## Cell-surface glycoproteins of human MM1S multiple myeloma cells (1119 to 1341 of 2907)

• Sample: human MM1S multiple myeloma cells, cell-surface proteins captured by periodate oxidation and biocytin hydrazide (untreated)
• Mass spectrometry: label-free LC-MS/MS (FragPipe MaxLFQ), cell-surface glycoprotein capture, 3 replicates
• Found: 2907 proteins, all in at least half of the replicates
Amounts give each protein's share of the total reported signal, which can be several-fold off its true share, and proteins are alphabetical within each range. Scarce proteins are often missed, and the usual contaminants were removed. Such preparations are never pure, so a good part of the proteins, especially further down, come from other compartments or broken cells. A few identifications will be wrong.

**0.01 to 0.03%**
3-ketoacyl-CoA thiolase, mitochondrial (ACAA2): usual location: mitochondrion; Acetyl-CoA carboxylase 2 (ACACB): usual location: mitochondrion; Actin-related protein 2 (ACTR2): usual location: cytoplasm and cytoskeleton; Adenosine deaminase (ADA): usual location: cell membrane and cell junction; Adenylate cyclase type 7 (ADCY7): usual location: membrane; 1-acyl-sn-glycerol-3-phosphate acyltransferase gamma (AGPAT3): usual location: endoplasmic reticulum and nucleus; Adenosylhomocysteinase (AHCY): usual location: cytoplasm and melanosome; Aldo-keto reductase family 1 member B1 (AKR1B1): usual location: cytoplasm; Chitobiosyldiphosphodolichol beta-mannosyltransferase (ALG1): usual location: endoplasmic reticulum; Serine/threonine-protein phosphatase 6 regulatory ankyrin repeat subunit B (ANKRD44); AP-1 complex subunit sigma-2 (AP1S2): usual location: Golgi and cytoplasmic vesicle membrane; AP-3 complex subunit sigma-1 (AP3S1): usual location: Golgi and cytoplasmic vesicle membrane; Rho GTPase-activating protein 4 (ARHGAP4): usual location: cytoplasm; Rho GDP-dissociation inhibitor 1 (ARHGDIA): usual location: cytoplasm; Rho guanine nucleotide exchange factor 1 (ARHGEF1): usual location: cytoplasm and membrane; AT-rich interactive domain-containing protein 1A (ARID1A): usual location: nucleus; Damage-control phosphatase ARMT1 (ARMT1); Actin-related protein 2/3 complex subunit 2 (ARPC2): usual location: cytoplasm and cytoskeleton; Actin-related protein 2/3 complex subunit 3 (ARPC3): usual location: cytoplasm and cytoskeleton; Actin-related protein 2/3 complex subunit 4 (ARPC4): usual location: cytoplasm and cytoskeleton; Acid ceramidase (ASAH1): usual location: lysosome and secreted; ATP synthase peripheral stalk subunit b, mitochondrial (ATP5PB): usual location: mitochondrion; Ataxin-10 (ATXN10): usual location: cytoplasm and perinuclear region; Beta-1,4-galactosyltransferase 1 (B4GALT1): usual location: Golgi and cell membrane; B-cell receptor-associated protein 31 (BCAP31): usual location: endoplasmic reticulum.
Ribosome biogenesis protein BRX1 homolog (BRIX1): usual location: nucleus and nucleolus; Calpain-1 catalytic subunit (CAPN1): usual location: cytoplasm and cell membrane; F-actin-capping protein subunit beta (CAPZB): usual location: cytoplasm and cytoskeleton; Cysteine--tRNA ligase, cytoplasmic (CARS1): usual location: cytoplasm; Caspase-8 (CASP8): usual location: cytoplasm and nucleus; Carbonyl reductase [NADPH] 1 (CBR1): usual location: cytoplasm; Chloride intracellular channel protein 4 (CLIC4): usual location: cytoplasm and cytoskeleton; CCR4-NOT transcription complex subunit 1 (CNOT1): usual location: cytoplasm and p-body; Cytochrome c oxidase subunit 6A1, mitochondrial (COX6A1): usual location: mitochondrion; Crooked neck-like protein 1 (CRNKL1): usual location: nucleus; Casein kinase II subunit alpha (CSNK2A1): usual location: nucleus; Cullin-4B (CUL4B): usual location: cytoplasm and nucleus; Cytochrome b5 type B (CYB5B): usual location: mitochondrion; NADH-cytochrome b5 reductase 1 (CYB5R1): usual location: membrane; NADH-cytochrome b5 reductase 3 (CYB5R3): usual location: endoplasmic reticulum and mitochondrion; Cytochrome b-245 chaperone 1 (CYBC1): usual location: endoplasmic reticulum; Dolichyl-diphosphooligosaccharide--protein glycosyltransferase subunit DAD1 (DAD1): usual location: endoplasmic reticulum; Small ribosomal subunit protein mS29 (DAP3): usual location: mitochondrion; ATP-dependent RNA helicase DDX1 (DDX1): usual location: nucleus and cytoplasm; ATP-dependent RNA helicase DDX19B (DDX19B): usual location: cytoplasm and nucleus; ATP-dependent RNA helicase DDX24 (DDX24): usual location: cytoplasm and nucleus; ATP-dependent RNA helicase DDX50 (DDX50): usual location: nucleus and nucleolus; 2,4-dienoyl-CoA reductase [(3E)-enoyl-CoA-producing], mitochondrial (DECR1): usual location: mitochondrion; Dihydrofolate reductase (DHFR): usual location: mitochondrion and cytoplasm; DnaJ homolog subfamily A member 3, mitochondrial (DNAJA3): usual location: mitochondrion and cytoplasm.
Dynamin-1-like protein (DNM1L): usual location: cytoplasm and cytosol; Aspartyl aminopeptidase (DNPEP): usual location: cytoplasm; Dedicator of cytokinesis protein 8 (DOCK8): usual location: cytoplasm and cell membrane; EH domain-containing protein 4 (EHD4): usual location: early endosome membrane and recycling endosome membrane; Translation initiation factor eIF2B subunit gamma (EIF2B3): usual location: cytoplasm and cytosol; Eukaryotic translation initiation factor 3 subunit G (EIF3G): usual location: cytoplasm and nucleus; Eukaryotic translation initiation factor 3 subunit K (EIF3K): usual location: nucleus and cytoplasm; ELMO domain-containing protein 2 (ELMOD2); Elongin-C (ELOC): usual location: nucleus; Elongator complex protein 3 (ELP3): usual location: cytoplasm and nucleus; Erlin-2 (ERLIN2): usual location: endoplasmic reticulum; Eukaryotic peptide chain release factor subunit 1 (ETF1): usual location: cytoplasm; Electron transfer flavoprotein subunit alpha, mitochondrial (ETFA): usual location: mitochondrion; Ezrin (EZR): usual location: apical cell membrane and cell projection; Serine protease FAM111B (FAM111B); Fibronectin (FN1): usual location: secreted and extracellular space; FAD-dependent oxidoreductase domain-containing protein 1 (FOXRED1): usual location: mitochondrion; Tissue alpha-L-fucosidase (FUCA1): usual location: lysosome; Ras GTPase-activating protein-binding protein 1 (G3BP1): usual location: cytoplasm and cytosol; N-acetylgalactosaminyltransferase 7 (GALNT7): usual location: Golgi; Elongation factor G, mitochondrial (GFM1): usual location: mitochondrion; Guanine nucleotide-binding protein-like 3 (GNL3): usual location: nucleus and nucleolus; Golgi reassembly-stacking protein 2 (GORASP2): usual location: Golgi and endoplasmic reticulum; Eukaryotic peptide chain release factor GTP-binding subunit ERF3A (GSPT1); Glutathione S-transferase Mu 2 (GSTM2): usual location: cytoplasm.
General transcription factor 3C polypeptide 1 (GTF3C1): usual location: nucleus; Histone deacetylase 1 (HDAC1): usual location: nucleus; Hepatoma-derived growth factor (HDGF): usual location: nucleus and cytoplasm; Haloacid dehalogenase-like hydrolase domain-containing 5 (HDHD5); Vigilin (HDLBP): usual location: cytoplasm and nucleus; Beta-hexosaminidase subunit alpha (HEXA): usual location: lysosome; Putative HLA class I histocompatibility antigen, alpha chain H (HLA-H): usual location: cell membrane; 3-keto-steroid reductase/17-beta-hydroxysteroid dehydrogenase 7 (HSD17B7): usual location: endoplasmic reticulum; Interferon alpha/beta receptor 2 (IFNAR2): usual location: cell membrane and secreted; Insulin-like growth factor 1 receptor (IGF1R): usual location: cell membrane; Inosine-5'-monophosphate dehydrogenase 2 (IMPDH2): usual location: cytoplasm and nucleus; Importin-4 (IPO4): usual location: cytoplasm and nucleus; Far upstream element-binding protein 2 (KHSRP): usual location: nucleus and cytoplasm; GTPase KRas (KRAS): usual location: cell membrane and endomembrane system; DNA ligase 3 (LIG3): usual location: mitochondrion and nucleus; Lysosomal cobalamin transport escort protein LMBD1 (LMBRD1): usual location: endoplasmic reticulum and lysosome; Lipopolysaccharide-responsive and beige-like anchor protein (LRBA): usual location: cell membrane and endoplasmic reticulum; Lanosterol synthase (LSS): usual location: endoplasmic reticulum; Microtubule-actin cross-linking factor 1, isoforms 1/2/3/4/5 (MACF1): usual location: cytoplasm and cytoskeleton; m-AAA protease-interacting protein 1, mitochondrial (MAIP1): usual location: mitochondrion; Mannosyl-oligosaccharide 1,2-alpha-mannosidase IA (MAN1A1): usual location: Golgi; Dual specificity mitogen-activated protein kinase kinase 3 (MAP2K3); S-adenosylmethionine synthase isoform type-2 (MAT2A); Melanotransferrin (MELTF): usual location: cell membrane; Mitofusin-2 (MFN2): usual location: mitochondrion.
Alpha-1,6-mannosyl-glycoprotein 2-beta-N-acetylglucosaminyltransferase (MGAT2): usual location: Golgi; Mitochondrial pyruvate carrier 2 (MPC2): usual location: mitochondrion; Large ribosomal subunit protein bL12m (MRPL12): usual location: mitochondrion; Large ribosomal subunit protein uL15m (MRPL15): usual location: mitochondrion; Large ribosomal subunit protein uL23m (MRPL23): usual location: mitochondrion; Large ribosomal subunit protein mL39 (MRPL39): usual location: mitochondrion; Large ribosomal subunit protein mL41 (MRPL41): usual location: mitochondrion; Protein LYRIC (MTDH): usual location: endoplasmic reticulum and nucleus; Monofunctional C1-tetrahydrofolate synthase, mitochondrial (MTHFD1L): usual location: mitochondrion; Myosin-10 (MYH10): usual location: cell projection and lamellipodium; Unconventional myosin-Ic (MYO1C): usual location: cytoplasm and nucleus; Unconventional myosin-Id (MYO1D): usual location: cytoplasm and perikaryon; N-acetylneuraminate-9-phosphate synthase (NANS); Condensin complex subunit 1 (NCAPD2): usual location: nucleus and cytoplasm; NADH dehydrogenase [ubiquinone] 1 alpha subcomplex subunit 5 (NDUFA5): usual location: mitochondrion; NADH dehydrogenase [ubiquinone] 1 alpha subcomplex subunit 6 (NDUFA6): usual location: mitochondrion; NADH dehydrogenase [ubiquinone] 1 beta subcomplex subunit 10 (NDUFB10): usual location: mitochondrion; NADH dehydrogenase [ubiquinone] flavoprotein 1, mitochondrial (NDUFV1): usual location: mitochondrion; Nucleolar complex protein 2 homolog (NOC2L): usual location: nucleus and nucleoplasm; Ribosome biogenesis protein NOP53 (NOP53): usual location: nucleus and nucleolus; NPC intracellular cholesterol transporter 1 (NPC1): usual location: late endosome membrane and lysosome; Histone-lysine N-methyltransferase NSD2 (NSD2): usual location: nucleus and chromosome; Vesicle-fusing ATPase (NSF): usual location: cytoplasm; Nucleobindin-2 (NUCB2): usual location: Golgi and membrane; Occludin (OCLN): usual location: cell membrane and cell junction.
Protein O-GlcNAcase (OGA): usual location: nucleus and cytoplasm; 2-oxoglutarate dehydrogenase complex component E1 (OGDH): usual location: mitochondrion and nucleus; Prolyl 4-hydroxylase subunit alpha-1 (P4HA1): usual location: endoplasmic reticulum; Parkinson disease protein 7 (PARK7): usual location: cell membrane and cytoplasm; PDZ and LIM domain protein 1 (PDLIM1): usual location: cytoplasm and cytoskeleton; 6-phosphogluconate dehydrogenase, decarboxylating (PGD): usual location: cytoplasm; Membrane-associated progesterone receptor component 1 (PGRMC1): usual location: microsome membrane and smooth endoplasmic reticulum membrane; Phosphatidylinositol-binding clathrin assembly protein (PICALM): usual location: cell membrane and membrane; GPI-anchor transamidase component PIGT (PIGT): usual location: endoplasmic reticulum; 1-phosphatidylinositol 4,5-bisphosphate phosphodiesterase gamma-2 (PLCG2): usual location: membrane raft; DNA-directed RNA polymerases I and III subunit RPAC1 (POLR1C): usual location: nucleus and nucleolus; Protein phosphatase 1 regulatory subunit 12A (PPP1R12A): usual location: cytoplasm and cytoskeleton; Serine/threonine-protein phosphatase 6 regulatory subunit 1 (PPP6R1): usual location: cytoplasm; Peroxiredoxin-5, mitochondrial (PRDX5): usual location: mitochondrion and cytoplasm; Guanine nucleotide-exchange factor SEC12 (PREB): usual location: endoplasmic reticulum and nucleus; Protein kinase C alpha type (PRKCA): usual location: cytoplasm and cell membrane; Serine/threonine-protein kinase PRP4 homolog (PRP4K): usual location: nucleus and chromosome; Pre-mRNA-processing factor 6 (PRPF6): usual location: nucleus and nucleoplasm; Protein PRRC1 (PRRC1): usual location: Golgi and cytoplasm; Prosaposin (PSAP): usual location: lysosome and secreted; Proteasome subunit alpha type-2 (PSMA2): usual location: cytoplasm and nucleus; Proteasome subunit alpha type-7 (PSMA7): usual location: cytoplasm and nucleus; Proteasome subunit beta type-10 (PSMB10): usual location: cytoplasm and nucleus; 26S proteasome non-ATPase regulatory subunit 5 (PSMD5); Poliovirus receptor (PVR): usual location: cell membrane and secreted.
Sulfhydryl oxidase 2 (QSOX2): usual location: membrane and secreted; Ras-related protein Rab-35 (RAB35): usual location: cell membrane and membrane; Rab3 GTPase-activating protein catalytic subunit (RAB3GAP1): usual location: cytoplasm and endoplasmic reticulum; Rab3 GTPase-activating protein non-catalytic subunit (RAB3GAP2): usual location: cytoplasm and endoplasmic reticulum; Ras-related protein Rab-6A (RAB6A): usual location: Golgi and cytoplasmic vesicle; DNA repair protein RAD50 (RAD50): usual location: nucleus and chromosome; E3 SUMO-protein ligase RanBP2 (RANBP2): usual location: nucleus and nuclear pore complex; RAS protein activator like-3 (RASAL3): usual location: cytoplasm and cell cortex; Histone-binding protein RBBP7 (RBBP7): usual location: nucleus; RNA-binding protein 14 (RBM14): usual location: nucleus and nucleolus; RNA-binding protein 25 (RBM25): usual location: nucleus and cytoplasm; Reticulocalbin-1 (RCN1): usual location: endoplasmic reticulum; RELT-like protein 1 (RELL1): usual location: cell membrane; Replication factor C subunit 1 (RFC1): usual location: nucleus; Replication factor C subunit 4 (RFC4): usual location: nucleus; Replication factor C subunit 5 (RFC5): usual location: nucleus; Chaperone Ric-8A (RIC8A): usual location: cytoplasm and cell cortex; E3 ubiquitin-protein ligase RNF149 (RNF149): usual location: membrane; E3 ubiquitin-protein ligase BRE1B (RNF40): usual location: nucleus; RNA-binding protein RO60 (RO60): usual location: cytoplasm; Rho-associated protein kinase 1 (ROCK1): usual location: cytoplasm and cytoskeleton; Ribosomal protein S6 kinase alpha-3 (RPS6KA3): usual location: nucleus and cytoplasm; Ribonucleoside-diphosphate reductase subunit M2 (RRM2): usual location: cytoplasm and nucleus; Reticulon-4 (RTN4): usual location: endoplasmic reticulum and cell membrane; Syndecan-2 (SDC2): usual location: membrane.
Protein SEC13 homolog (SEC13): usual location: cytoplasmic vesicle and copii-coated vesicle membrane; Selenoprotein F (SELENOF): usual location: endoplasmic reticulum; Septin-1 (SEPTIN1): usual location: cytoplasm and cytoskeleton; Septin-7 (SEPTIN7): usual location: cytoplasm and chromosome; Splicing factor 3A subunit 2 (SF3A2): usual location: nucleus; Splicing factor 3A subunit 3 (SF3A3): usual location: nucleus; Splicing factor 3B subunit 4 (SF3B4): usual location: nucleus; Electrogenic aspartate/glutamate antiporter SLC25A12, mitochondrial (SLC25A12): usual location: mitochondrion; Mitochondrial coenzyme A transporter SLC25A42 (SLC25A42): usual location: mitochondrion; SWI/SNF complex subunit SMARCC2 (SMARCC2): usual location: nucleus; SWI/SNF-related matrix-associated actin-dependent regulator of chromatin subfamily D member 2 (SMARCD2): usual location: nucleus; Structural maintenance of chromosomes flexible hinge domain-containing protein 1 (SMCHD1): usual location: chromosome; Small nuclear ribonucleoprotein-associated proteins B and B' (SNRPB): usual location: cytoplasm and cytosol; Sorting nexin-2 (SNX2): usual location: early endosome membrane and cell projection; Superoxide dismutase [Cu-Zn] (SOD1): usual location: cytoplasm and nucleus; Sequestosome-1 (SQSTM1): usual location: cytoplasmic vesicle and autophagosome; Serine/arginine-rich splicing factor 10 (SRSF10): usual location: nucleus and cytoplasm; Serine/arginine-rich splicing factor 6 (SRSF6): usual location: nucleus; CMP-N-acetylneuraminate-beta-galactosamide-alpha-2,3-sialyltransferase 1 (ST3GAL1): usual location: Golgi and secreted; Signal transducer and activator of transcription 1-alpha/beta (STAT1): usual location: cytoplasm and nucleus; Succinate--CoA ligase [GDP-forming] subunit beta, mitochondrial (SUCLG2): usual location: mitochondrion; Symplekin (SYMPK): usual location: cytoplasm and cytoskeleton; Threonine--tRNA ligase 1, cytoplasmic (TARS1): usual location: cytoplasm; FAST kinase domain-containing protein 4 (TBRG4): usual location: mitochondrion; Triokinase/FMN cyclase (TKFC).
Transketolase (TKT); Transmembrane 9 superfamily member 2 (TM9SF2): usual location: endosome membrane and Golgi; Transmembrane protein 205 (TMEM205): usual location: membrane; Transmembrane protein 33 (TMEM33): usual location: endoplasmic reticulum and melanosome; Mitochondrial import receptor subunit TOM22 homolog (TOMM22): usual location: mitochondrion; Mitochondrial import receptor subunit TOM70 (TOMM70): usual location: mitochondrion; DNA topoisomerase 2-alpha (TOP2A): usual location: cytoplasm and nucleus; tRNA (uracil-5-)-methyltransferase homolog A (TRMT2A): usual location: cytoplasm and cytosol; Thioredoxin domain-containing protein 11 (TXNDC11): usual location: endoplasmic reticulum; Thymidylate synthase (TYMS): usual location: nucleus and cytoplasm; Splicing factor U2AF 65 kDa subunit (U2AF2): usual location: nucleus; Ubiquitin-conjugating enzyme E2 J1 (UBE2J1): usual location: endoplasmic reticulum; Ubiquitin-conjugating enzyme E2 N (UBE2N): usual location: nucleus and cytoplasm; Ubiquitin-protein ligase E3C (UBE3C); Ubiquitin-like domain-containing CTD phosphatase 1 (UBLCP1): usual location: nucleus; Ubiquitin carboxyl-terminal hydrolase isozyme L5 (UCHL5): usual location: cytoplasm and nucleus; Ubiquitin-fold modifier 1 (UFM1): usual location: nucleus and cytoplasm; Ubiquitin carboxyl-terminal hydrolase 28 (USP28): usual location: nucleus and nucleoplasm; Ubiquitin carboxyl-terminal hydrolase 39 (USP39): usual location: nucleus; Ubiquitin carboxyl-terminal hydrolase 5 (USP5): usual location: cytoplasm and stress granule; Vacuolar protein sorting-associated protein 16 homolog (VPS16): usual location: late endosome membrane and lysosome; Actin nucleation-promoting factor WAS (WAS): usual location: cytoplasm and cytoskeleton; Zinc finger and BTB domain-containing protein 38 (ZBTB38): usual location: nucleus and chromosome.